## Protein content of human cervical plexus peripheral nerve (rows 1–224 of 449)

Peripheral nerve from the cervical plexus was taken from patients undergoing surgery for vestibular schwannoma and used as non-tumour control tissue. Small pieces of tissue were digested directly with trypsin without prior extraction, and the released peptides were analysed by label-free LC-MS/MS. Peripheral nerve consists of axons wrapped by myelinating and non-myelinating Schwann cells, embedded in connective tissue sheaths.

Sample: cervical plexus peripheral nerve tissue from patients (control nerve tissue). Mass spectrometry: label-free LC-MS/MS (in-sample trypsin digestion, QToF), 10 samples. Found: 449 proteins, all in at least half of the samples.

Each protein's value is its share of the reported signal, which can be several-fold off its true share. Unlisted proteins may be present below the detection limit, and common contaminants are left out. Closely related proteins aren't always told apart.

| symbol | protein name | abundance (%) | seen in |
| --- | --- | --- | --- |
| HBB | Hemoglobin subunit beta | 6 | 10/10 |
| PRX | Periaxin | 3.8 | 10/10 |
| MPZ | Myelin protein P0 | 3.5 | 10/10 |
| HBA1 | Hemoglobin subunit alpha | 3.4 | 10/10 |
| VIM | Vimentin | 2.4 | 10/10 |
| PMP2 | Myelin P2 protein | 2 | 10/10 |
| LUM | Lumican | 2 | 10/10 |
| GAPDH | Glyceraldehyde-3-phosphate dehydrogenase | 1.7 | 10/10 |
| ANXA2 | Annexin A2 | 1.7 | 10/10 |
| OGN | Mimecan | 1.6 | 10/10 |
| FGA | Fibrinogen alpha chain | 1.5 | 10/10 |
| COL6A3 | Collagen alpha-3(VI) chain | 1.5 | 10/10 |
| CRYAB | Alpha-crystallin B chain | 1.4 | 10/10 |
| IGHG1 | Immunoglobulin heavy constant gamma 1 | 1.4 | 10/10 |
| ALB | Albumin | 1.4 | 10/10 |
| H4C1 | Histone H4 | 1.4 | 10/10 |
| PRELP | Prolargin | 1.3 | 10/10 |
| COL6A2 | Collagen alpha-2(VI) chain | 1.2 | 10/10 |
| MBP | Myelin basic protein | 1.2 | 9/10 |
| APOA1 | Apolipoprotein A-I | 1.2 | 10/10 |
| TF | Serotransferrin | 1.1 | 10/10 |
| COL6A1 | Collagen alpha-1(VI) chain | 1 | 10/10 |
| AHNAK | Neuroblast differentiation-associated protein AHNAK | 0.9 | 10/10 |
| FGB | Fibrinogen beta chain | 0.77 | 10/10 |
| FGG | Fibrinogen gamma chain | 0.75 | 10/10 |
| NEFM | Neurofilament medium polypeptide | 0.75 | 10/10 |
| S100A10 | Protein S100-A10 | 0.69 | 10/10 |
| LGALS1 | Galectin-1 | 0.67 | 9/10 |
| IGHG2 | Immunoglobulin heavy constant gamma 2 | 0.67 | 10/10 |
| CA1 | Carbonic anhydrase 1 | 0.67 | 10/10 |
| NEFL | Neurofilament light polypeptide | 0.59 | 10/10 |
| TGFBI | Transforming growth factor-beta-induced protein ig-h3 | 0.55 | 10/10 |
| HSPG2 | Basement membrane-specific heparan sulfate proteoglycan core protein | 0.55 | 10/10 |
| MYL6 | Myosin light polypeptide 6 | 0.55 | 10/10 |
| PRPH | Peripherin | 0.54 | 10/10 |
| ASPN | Asporin | 0.54 | 10/10 |
| COL1A1 | Collagen alpha-1(I) chain | 0.52 | 10/10 |
| ADH1B/ADH1A | All-trans-retinol dehydrogenase [NAD(+)] ADH1B | 0.52 | 10/10 |
| UBC/RPS27A | Polyubiquitin-C | 0.47 | 10/10 |
| BGN | Biglycan | 0.46 | 10/10 |
| TAGLN | Transgelin | 0.46 | 10/10 |
| TUBB3 | Tubulin beta-3 chain | 0.45 | 10/10 |
| C3 | Complement C3 | 0.45 | 10/10 |
| GSTP1 | Glutathione S-transferase P | 0.44 | 10/10 |
| PRDX6 | Peroxiredoxin-6 | 0.44 | 10/10 |
| PKM | Pyruvate kinase PKM | 0.43 | 10/10 |
| FN1 | Fibronectin | 0.43 | 10/10 |
| HSPB1 | Heat shock protein beta-1 | 0.43 | 10/10 |
| DPYSL2 | Dihydropyrimidinase-related protein 2 | 0.42 | 10/10 |
| DCN | Decorin | 0.42 | 10/10 |
| HPX | Hemopexin | 0.4 | 10/10 |
| UCHL1 | Ubiquitin carboxyl-terminal hydrolase isozyme L1 | 0.4 | 10/10 |
| H1-0 | Histone H1.0 | 0.38 | 10/10 |
| ENO1 | Alpha-enolase | 0.38 | 10/10 |
| ANXA5 | Annexin A5 | 0.36 | 10/10 |
| EHD2 | EH domain-containing protein 2 | 0.36 | 10/10 |
| AKR1A1 | Aldo-keto reductase family 1 member A1 | 0.36 | 8/10 |
| VCL | Vinculin | 0.35 | 10/10 |
| TUBB | Tubulin beta chain | 0.35 | 10/10 |
| S100B | Protein S100-B | 0.34 | 10/10 |
| PRDX2 | Peroxiredoxin-2 | 0.34 | 10/10 |
| LAMB2 | Laminin subunit beta-2 | 0.34 | 10/10 |
| COL14A1 | Collagen alpha-1(XIV) chain | 0.33 | 10/10 |
| IGKC | Immunoglobulin kappa constant | 0.33 | 10/10 |
| ATP5F1B | ATP synthase F(1) complex subunit beta, mitochondrial | 0.32 | 10/10 |
| CLTC | Clathrin heavy chain 1 | 0.32 | 10/10 |
| LDHA | L-lactate dehydrogenase A chain | 0.32 | 10/10 |
| EEF1A1P5/EEF1A1 | Putative elongation factor 1-alpha-like 3 | 0.31 | 10/10 |
| CAVIN1 | Caveolae-associated protein 1 | 0.31 | 10/10 |
| H2AZ2/H2AZ1 | Histone H2A.V | 0.3 | 8/10 |
| LDHB | L-lactate dehydrogenase B chain | 0.3 | 10/10 |
| ATP5F1A | ATP synthase F(1) complex subunit alpha, mitochondrial | 0.28 | 10/10 |
| SLC4A1 | Band 3 anion transport protein | 0.28 | 10/10 |
| IGHA1 | Immunoglobulin heavy constant alpha 1 | 0.28 | 9/10 |
| COL28A1 | Collagen alpha-1(XXVIII) chain | 0.28 | 10/10 |
| NEFH | Neurofilament heavy polypeptide | 0.27 | 10/10 |
| ANXA1 | Annexin A1 | 0.27 | 10/10 |
| HSPA1B/HSPA1A | Heat shock 70 kDa protein 1B | 0.27 | 10/10 |
| PFN1 | Profilin-1 | 0.27 | 10/10 |
| ALDOA | Fructose-bisphosphate aldolase A | 0.27 | 10/10 |
| COL15A1 | Collagen alpha-1(XV) chain | 0.27 | 10/10 |
| ALDH1A1 | Aldehyde dehydrogenase 1A1 | 0.26 | 10/10 |
| PGK1 | Phosphoglycerate kinase 1 | 0.26 | 10/10 |
| AHSG | Alpha-2-HS-glycoprotein | 0.25 | 10/10 |
| AEBP1 | Adipocyte enhancer-binding protein 1 | 0.25 | 8/10 |
| PEBP1 | Phosphatidylethanolamine-binding protein 1 | 0.24 | 10/10 |
| A2M | Alpha-2-macroglobulin | 0.24 | 10/10 |
| HP | Haptoglobin | 0.24 | 7/10 |
| MYH9 | Myosin-9 | 0.24 | 10/10 |
| HSPA8 | Heat shock cognate 71 kDa protein | 0.23 | 10/10 |
| CALM2/CALM1/CALM3 | Calmodulin-2 | 0.23 | 10/10 |
| ANXA6 | Annexin A6 | 0.23 | 10/10 |
| TLN1 | Talin-1 | 0.22 | 10/10 |
| LAMB1 | Laminin subunit beta-1 | 0.22 | 10/10 |
| GDI2 | Rab GDP dissociation inhibitor beta | 0.21 | 10/10 |
| LAMA5 | Laminin subunit alpha-5 | 0.2 | 10/10 |
| CNP | 2',3'-cyclic-nucleotide 3'-phosphodiesterase | 0.2 | 10/10 |
| CTSD | Cathepsin D | 0.2 | 10/10 |
| PLEC | Plectin | 0.2 | 10/10 |
| PLIN1 | Perilipin-1 | 0.2 | 10/10 |
| CP | Ceruloplasmin | 0.2 | 10/10 |
| VWA1 | von Willebrand factor A domain-containing protein 1 | 0.19 | 10/10 |
| VAT1 | Synaptic vesicle membrane protein VAT-1 homolog | 0.19 | 10/10 |
| SPTBN1 | Spectrin beta chain, non-erythrocytic 1 | 0.19 | 10/10 |
| CBR1 | Carbonyl reductase [NADPH] 1 | 0.19 | 10/10 |
| F13A1 | Coagulation factor XIII A chain | 0.19 | 10/10 |
| HSPA12A | Heat shock 70 kDa protein 12A | 0.18 | 10/10 |
| YWHAZ | 14-3-3 protein zeta/delta | 0.18 | 10/10 |
| SERPING1 | Plasma protease C1 inhibitor | 0.18 | 10/10 |
| ALDH3A2 | Aldehyde dehydrogenase family 3 member A2 | 0.18 | 8/10 |
| NID2 | Nidogen-2 | 0.18 | 10/10 |
| FLNA | Filamin-A | 0.18 | 10/10 |
| MAP1B | Microtubule-associated protein 1B | 0.18 | 10/10 |
| VTN | Vitronectin | 0.18 | 10/10 |
| CFL1 | Cofilin-1 | 0.18 | 9/10 |
| LAMC1 | Laminin subunit gamma-1 | 0.17 | 10/10 |
| CADM3 | Cell adhesion molecule 3 | 0.17 | 10/10 |
| COL4A2 | Collagen alpha-2(IV) chain | 0.17 | 10/10 |
| PRDX1 | Peroxiredoxin-1 | 0.17 | 10/10 |
| AHNAK2 | Protein AHNAK2 | 0.17 | 9/10 |
| TAGLN2 | Transgelin-2 | 0.17 | 10/10 |
| MDH1 | Malate dehydrogenase, cytoplasmic | 0.16 | 9/10 |
| PARK7 | Parkinson disease protein 7 | 0.16 | 10/10 |
| CSRP1 | Cysteine and glycine-rich protein 1 | 0.16 | 10/10 |
| FLNB | Filamin-B | 0.16 | 10/10 |
| CAT | Catalase | 0.16 | 10/10 |
| NID1 | Nidogen-1 | 0.16 | 10/10 |
| ITIH1 | Inter-alpha-trypsin inhibitor heavy chain H1 | 0.15 | 10/10 |
| COL1A2 | Collagen alpha-2(I) chain | 0.15 | 10/10 |
| CAP1 | Adenylyl cyclase-associated protein 1 | 0.15 | 10/10 |
| HSP90AB1 | Heat shock protein HSP 90-beta | 0.15 | 10/10 |
| AKR1B1 | Aldo-keto reductase family 1 member B1 | 0.15 | 10/10 |
| DPYSL3 | Dihydropyrimidinase-related protein 3 | 0.15 | 10/10 |
| MDH2 | Malate dehydrogenase, mitochondrial | 0.15 | 10/10 |
| CTSG | Cathepsin G | 0.15 | 7/10 |
| ARL8B/ARL8A | ADP-ribosylation factor-like protein 8B | 0.14 | 8/10 |
| ACTN4 | Alpha-actinin-4 | 0.14 | 10/10 |
| PRDX3 | Thioredoxin-dependent peroxide reductase, mitochondrial | 0.14 | 8/10 |
| PGAM1 | Phosphoglycerate mutase 1 | 0.14 | 10/10 |
| SAMHD1 | Deoxynucleoside triphosphate triphosphohydrolase SAMHD1 | 0.14 | 10/10 |
| HSPD1 | 60 kDa heat shock protein, mitochondrial | 0.14 | 10/10 |
| S100A11 | Protein S100-A11 | 0.14 | 10/10 |
| LAMA2 | Laminin subunit alpha-2 | 0.13 | 10/10 |
| NME2 | Nucleoside diphosphate kinase B | 0.13 | 10/10 |
| HNRNPK | Heterogeneous nuclear ribonucleoprotein K | 0.13 | 10/10 |
| CLU | Clusterin | 0.13 | 10/10 |
| SEPTIN7 | Septin-7 | 0.13 | 10/10 |
| A1BG | Alpha-1B-glycoprotein | 0.13 | 9/10 |
| DBI | Acyl-CoA-binding protein | 0.12 | 9/10 |
| LAMA4 | Laminin subunit alpha-4 | 0.12 | 10/10 |
| ALDH2 | Aldehyde dehydrogenase, mitochondrial | 0.12 | 10/10 |
| SLC2A1 | Solute carrier family 2, facilitated glucose transporter member 1 | 0.12 | 10/10 |
| ITGB4 | Integrin beta-4 | 0.12 | 10/10 |
| EPHX1 | Epoxide hydrolase 1 | 0.12 | 9/10 |
| TALDO1 | Transaldolase | 0.12 | 10/10 |
| COL18A1 | Collagen alpha-1(XVIII) chain | 0.12 | 10/10 |
| SOD3 | Extracellular superoxide dismutase [Cu-Zn] | 0.12 | 10/10 |
| PPP2R1A | Serine/threonine-protein phosphatase 2A 65 kDa regulatory subunit A alpha isoform | 0.12 | 10/10 |
| CA2 | Carbonic anhydrase 2 | 0.12 | 9/10 |
| ILK | Scaffold protein ILK | 0.11 | 9/10 |
| APOB | Apolipoprotein B-100 | 0.11 | 10/10 |
| MCAM | Cell surface glycoprotein MUC18 | 0.11 | 10/10 |
| GANAB | Neutral alpha-glucosidase AB | 0.11 | 10/10 |
| TPI1 | Triosephosphate isomerase | 0.11 | 10/10 |
| NDRG1 | Protein NDRG1 | 0.11 | 9/10 |
| VCP | Transitional endoplasmic reticulum ATPase | 0.11 | 10/10 |
| CNDP2 | Cytosolic non-specific dipeptidase | 0.11 | 10/10 |
| TMSB4X | Thymosin beta-4 | 0.1 | 8/10 |
| PTBP1 | Polypyrimidine tract-binding protein 1 | 0.1 | 8/10 |
| CAVIN3 | Caveolae-associated protein 3 | 0.1 | 10/10 |
| HNRNPC | Heterogeneous nuclear ribonucleoproteins C1/C2 | 0.1 | 9/10 |
| LGALS3 | Galectin-3 | 0.1 | 10/10 |
| SNCG | Gamma-synuclein | 0.1 | 10/10 |
| BLVRB | Flavin reductase (NADPH) | 0.1 | 9/10 |
| CANX | Calnexin | 0.1 | 10/10 |
| DYNC1H1 | Cytoplasmic dynein 1 heavy chain 1 | 0.1 | 10/10 |
| PHB1 | Prohibitin 1 | 0.1 | 9/10 |
| HSP90AA1 | Heat shock protein HSP 90-alpha | 0.1 | 10/10 |
| MYO1C | Unconventional myosin-Ic | 0.1 | 10/10 |
| COL4A1 | Collagen alpha-1(IV) chain | 0.099 | 8/10 |
| ANK1 | Ankyrin-1 | 0.098 | 10/10 |
| PPIB | Peptidyl-prolyl cis-trans isomerase B | 0.098 | 10/10 |
| GPD1 | Glycerol-3-phosphate dehydrogenase [NAD(+)], cytoplasmic | 0.098 | 9/10 |
| SERPINC1 | Antithrombin-III | 0.097 | 10/10 |
| AGT | Angiotensinogen | 0.097 | 10/10 |
| TPSAB1/TPSB2/TPSD1 | Tryptase alpha/beta-1 | 0.096 | 8/10 |
| AK1 | Adenylate kinase isoenzyme 1 | 0.096 | 9/10 |
| MACROH2A1 | Core histone macro-H2A.1 | 0.096 | 10/10 |
| PRDX5 | Peroxiredoxin-5, mitochondrial | 0.096 | 9/10 |
| CFH | Complement factor H | 0.096 | 10/10 |
| CAPNS1 | Calpain small subunit 1 | 0.095 | 10/10 |
| IGHM | Immunoglobulin heavy constant mu | 0.095 | 9/10 |
| FASN | Fatty acid synthase | 0.093 | 10/10 |
| GPI | Glucose-6-phosphate isomerase | 0.092 | 10/10 |
| EEF2 | Elongation factor 2 | 0.092 | 10/10 |
| PHB2 | Prohibitin-2 | 0.092 | 10/10 |
| SELENBP1 | Methanethiol oxidase | 0.092 | 9/10 |
| AOC3 | Amine oxidase [copper-containing] 3 | 0.092 | 10/10 |
| ITGA6 | Integrin alpha-6 | 0.091 | 10/10 |
| RSU1 | Ras suppressor protein 1 | 0.091 | 10/10 |
| HSPA5 | Endoplasmic reticulum chaperone BiP | 0.09 | 10/10 |
| ANXA3 | Annexin A3 | 0.09 | 9/10 |
| RPLP2 | Large ribosomal subunit protein P2 | 0.09 | 8/10 |
| TPP1 | Tripeptidyl-peptidase 1 | 0.09 | 9/10 |
| MLIP | Muscular LMNA-interacting protein | 0.089 | 9/10 |
| HSPA12B | Heat shock 70 kDa protein 12B | 0.089 | 6/10 |
| WDR1 | WD repeat-containing protein 1 | 0.088 | 10/10 |
| ESD | S-formylglutathione hydrolase | 0.088 | 10/10 |
| SERPINA3 | Alpha-1-antichymotrypsin | 0.088 | 10/10 |
| HRG | Histidine-rich glycoprotein | 0.087 | 7/10 |
| TXN | Thioredoxin | 0.086 | 7/10 |
| BANF1 | Barrier-to-autointegration factor | 0.085 | 10/10 |
| FABP4 | Fatty acid-binding protein, adipocyte | 0.085 | 10/10 |
| HADHA | Trifunctional enzyme subunit alpha, mitochondrial | 0.084 | 10/10 |
| TKT | Transketolase | 0.084 | 10/10 |
| TCP1 | T-complex protein 1 subunit alpha | 0.084 | 9/10 |
| TUBB6 | Tubulin beta-6 chain | 0.083 | 6/10 |
| HMGB1 | High mobility group protein B1 | 0.083 | 9/10 |
| APOA4 | Apolipoprotein A-IV | 0.083 | 10/10 |
| APOA2 | Apolipoprotein A-II | 0.083 | 7/10 |
| RPN1 | Dolichyl-diphosphooligosaccharide--protein glycosyltransferase subunit 1 | 0.083 | 9/10 |
| AKAP12 | A-kinase anchor protein 12 | 0.082 | 10/10 |
| PPIA | Peptidyl-prolyl cis-trans isomerase A | 0.081 | 10/10 |
| ABCA8 | ABC-type organic anion transporter ABCA8 | 0.081 | 10/10 |

Compact myelin and Schwann cell proteins (periaxin, myelin protein P0, P2 and myelin basic protein) rank high, together with the axonal neurofilaments NEFM and NEFL and peripherin. Small leucine-rich proteoglycans such as lumican, mimecan and prolargin and the collagen VI chains reflect the connective tissue sheaths. Hemoglobin, fibrinogen, albumin and immunoglobulins come from blood retained in the tissue.